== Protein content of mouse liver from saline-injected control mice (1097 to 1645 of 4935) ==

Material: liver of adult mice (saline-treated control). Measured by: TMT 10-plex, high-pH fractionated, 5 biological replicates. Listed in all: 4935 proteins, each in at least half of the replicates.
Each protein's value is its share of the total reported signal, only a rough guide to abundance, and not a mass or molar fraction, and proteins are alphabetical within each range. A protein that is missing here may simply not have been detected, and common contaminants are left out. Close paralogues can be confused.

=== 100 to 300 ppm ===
- Abcd2
- Abcf1
- Acaa1b
- Acot13
- Acot3
- Acot4
- Adi1
- Adsl
- Afg2a
- Agpat3
- Ahcyl1
- Aimp1
- Ak4
- Akr1b1
- Alcam
- Amt
- Aox1
- Ap1g1
- Ap1m1
- Ap2a1
- Ap3d1
- Api5
- Apoa2
- Apoa4
- Apool
- Arf4
- Arf6
- Arpc5l
- Asah1
- Asph
- Atad1
- Atg7
- Atl2
- Atp5f1e
- Atp5mg
- Atp5mk
- Atp6v1b2
- Atp6v1c1
- Atxn2l
- Auh
- Bag3
- Bsg
- C1qbp
- Ca2
- Cab39
- Capza2
- Capzb
- Cast
- Cbr4
- Ccs
- Cdc42
- Cdc42bpb
- Cdh2
- Cdv3
- Cenpv
- Ces1e
- Ces2c
- Cetn3
- Cfb
- Cfl2
- Chmp4b
- Ckm
- Clec4f
- Cltb
- Cnn3
- Col14a1
- Cope
- Copg2
- Cops2
- Cops4
- Coq6
- Coro1c
- Cox7a2
- Cpq
- Cryzl2
- Cstb
- Cul1
- Cyfip1
- Cyp2c54
- Cyp4a10
- Cyp4v2
- Dap
- Dbnl
- Dctn2
- Ddx17
- Ddx19a
- Ddx46
- Dera
- Dhcr7
- Dhx15
- Dnajb11
- Dsg2
- Dtx3l
- Echdc2
- Ecpas
- Edf1
- Eefsec
- Efhd2
- Ehd1
- Eif2a
- Eif3f
- Eif3g
- Eif4g2
- Elavl1
- Enpp1
- Epb41
- Epn1
- Eps15
- Erc1
- Erlin2
- Erp29
- F2
- Fabp2
- Fads2
- Fdxr
- Fkbp5
- Flad1
- Fmo2
- Fth1
- Fyco1
- Gaa
- Galk1
- Gamt
- Gch1
- Gclm
- Gdi1
- Ggcx
- Gimap4
- Gm2a
- Gnas
- Gorasp2
- Gpam
- Gsdmd
- Gsr
- Gstt2
- Gtpbp1
- Gusb
- H1-4
- Hacd3
- Hao1
- Hars1
- Hdhd3
- Hexb
- Hint1
- Hm13
- Hmbs
- Hmga1
- Hmgn5
- Hnmt
- Hnrnph1
- Hnrnpul1
- Hp1bp3
- Hpgd
- Hsd17b8
- Hspa1a/Hspa1b
- Hspb8
- Idh3g
- Ifit1
- Ilk
- Impa1
- Impdh2
- Ipo5
- Ipo7
- Irgm1
- Itga1
- Itgb1
- Itsn1
- Iyd
- Kif5b
- Kpna3
- Krt19
- L2hgdh
- Larp1
- Lbr
- Lgals1
- Lgals9
- Lrrfip1
- Lss
- Man1a1
- Manf
- Mapre1
- Marcks
- Mat2a
- Matr3
- Mavs
- Mbl2
- Metap2
- Mfn1
- Mgll
- Mocs1
- Mogs
- Mov10
- Mri1
- Mrps22
- Mrps27
- Mtch2
- Mtor
- Mtpn
- Mybbp1a
- Myh14
- Myo6
- Naca
- Naga
- Nags
- Nans
- Nars1
- Nat8f1
- Naxd
- Naxe
- Ndufa2
- Ndufa5
- Ndufa6
- Ndufb10
- Ndufb11
- Ndufb4
- Ndufb5
- Ndufc2
- Ndufs8
- Nedd4
- Nfs1
- Nln
- Nmt1
- Nop56
- Npepl1
- Nrdc
- Nsf
- Nt5c
- Nudt19
- Numa1
- Ociad1
- Ogfr
- Oxsm
- Pacsin3
- Pafah2
- Parp9
- Pbld2
- Pcbp2
- Pctp
- Pdk1
- Pdxdc1
- Pex14
- Pex19
- Pex5
- Pfkfb1
- Pfkl
- Pgls
- Phkb
- Phpt1
- Pigr
- Pir
- Pitpna
- Plin3
- Plxnb2
- Pmpcb
- Pnpt1
- Pon3
- Ppm1a
- Ppp1r7
- Ppp2ca
- Ppp5c
- Preb
- Prkag1
- Prpf19
- Prxl2a
- Psap
- Psmb2
- Psmb3
- Psmb8
- Psmd14
- Psmd5
- Psmd7
- Psmd8
- Ptges2
- Ptgr2
- Ptpn6
- Purb
- Pycr3
- Rab1b
- Rab5c
- Rab6a/Rab6b
- Raly
- Ranbp1
- Rbp1
- Rhoa
- Rpl14
- Rps15
- Rps20
- Rps28
- Rsu1
- RTRAF
- Ruvbl2
- Safb
- Sat2
- Sbds
- Scfd1
- Scrn3
- Sdsl
- Sec23ip
- Sec61a1
- Sec61b
- Selenoo
- Sepsecs
- Septin2
- Serpina1b
- Serpina3k
- Serpina3m
- Serpinf2
- Serpinh1
- Sf1
- Sf3a1
- Sf3b3
- Sfxn2
- Shtn1
- Slc10a1
- Slc25a12
- Slc25a21
- Slc25a42
- Slc26a1
- Snrpa
- Sntb1
- Snx5
- Snx6
- Soat2
- Sorbs1
- Spag9
- Spryd4
- Spta1
- Srprb
- Srrt
- Srsf6
- Ssbp1
- Ssr4
- Stbd1
- Stoml2
- Stt3b
- Sult1b1
- Syap1
- Tbcel
- Tbrg4
- Thnsl2
- Timm13
- Tjp2
- Tln2
- Tmed4
- Tmem214
- Tmx1
- Tnks1bp1
- Tpd52l2
- Tpm4
- Tra2b
- Trim25
- Trim28
- Tubb5
- Twf1
- Txnrd2
- Tymp
- Ube2l3
- Ube2m
- Ube2v2
- Umps
- Usp14
- Vps26a
- Vps29
- Vps4b
- Xpnpep1
- Xpo7
- Ywhaq
- Zc3h15
- Zc3hav1

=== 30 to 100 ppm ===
- Abcb7
- Abcc3
- Acnat1
- Acp6
- Actr1b
- Adss1
- Adss2
- Akap1
- Akr1e2
- Ampd2
- Anxa1
- Apmap
- Aprt
- Arhgdib
- Asgr2
- Aspscr1
- Atg3
- Atp12a
- Atp13a1
- Atp6v0d1
- Atxn2
- Aup1
- Azgp1
- Ca5a
- Cacybp
- Cbx3
- Cd1d1/Cd1d2
- Cdk5rap3
- Cfh
- Chordc1
- Ckap5
- Clcc1
- Clmn
- Clpp
- Clu
- Coa7
- Col18a1
- Crip1
- Cryl1
- Csnk2a1
- Csrp3
- Cul5
- Cyp2a4
- Cyp2c37
- Cyp39a1
- Cyp3a25
- Dcps
- Ddx6
- Des
- Dhrs7
- Dlg1
- Dnaja3
- Dnajb4
- Dnajc19
- Dync1i2
- Dync1li1
- Eif1ax/Eif1a
- Eif4a3
- Epb41l2
- Eps15l1
- Eps8l2
- Erh
- Etnppl
- Fbl
- Fkbp3
- Fkbp8
- Flii
- Fndc3a
- Fubp1
- Fus
- Glrx3
- Gnai2
- Gnpnat1
- Gpd1l
- H1-5
- Hdhd5
- Hectd1
- Hmgb2
- Hsd17b11
- Huwe1
- Ighm
- Igkc
- Ilf2
- Irf3
- Iscu
- Khdrbs1
- Lamp1
- Lhpp
- Lpgat1
- Lsr
- Lum
- Mcfd2
- Mrpl11
- Mrpl12
- Mrps5
- Mrrf
- Mup3
- Myg1
- Myl1
- Mylk
- Myo1e
- Nckap1
- Ncln
- Ndufab1
- Ndufaf4
- Ndufb6
- Ndufb8
- Nop58
- Nt5c3a
- Osbp
- Otub1
- Pafah1b1
- Parva
- Pdap1
- Pdcd5
- Pdhx
- Pgm2
- Plaa
- Pon2
- Ppcs
- Ppp6r3
- Prkacb
- Prkar1a
- Prpsap1
- Psmd9
- Ptpn11
- Pxmp2
- Uncharacterized protein C1orf50 homolog (Q5EBG8)
- Rab8a
- Rabggta
- Rai14
- Rbbp9
- Rbm14
- Rer1
- Rhog
- Rock1
- Rps21
- Rps27
- Rps29
- Ruvbl1
- Sc5d
- Scarb1
- Scrn2
- Sec13
- Septin11
- Septin7
- Serpina6
- Slc2a2
- Slc67a1
- Smc1a
- Smc3
- Snx12
- Snx9
- Spart
- Spcs2
- Sptb
- Srrm2
- Ssr1
- Stat5b
- Stxbp3
- Sugct
- Tardbp
- Tmem97
- Tmpo
- Tomm40
- Top1
- Tor1aip1
- Tpp1
- Tubb2a/Tubb2b
- Txndc12
- Ubap2l
- Ugt1a6
- Uqcrh
- Urod
- Usp10
- Usp15
- Usp47
- Vps25
- Wars1
- Washc2